# rplC (Large ribosomal subunit protein uL3) in Bordetella pertussis

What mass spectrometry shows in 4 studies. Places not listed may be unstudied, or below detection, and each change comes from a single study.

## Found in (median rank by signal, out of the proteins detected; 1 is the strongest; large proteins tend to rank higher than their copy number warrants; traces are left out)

* cultured cells; rank 410 of 1400 (3 studies, 330 to 790)

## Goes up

* Bordetella pertussis Tohama I cultured in Steiner-Scholte medium | hfq deletion vs wild type, both in iron-replete medium | 3.4x (n=4)
* Bordetella pertussis Tohama I cultured in Steiner-Scholte medium | iron-depleted vs iron-replete medium, wild type | 2.4x (n=4)

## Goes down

* Bordetella pertussis Tohama I cells from batch bioreactor cultures in chemically defined Stainer-Scholte-derived medium | 18 h 45 min vs 12 h of batch culture | 1.6x (n=3)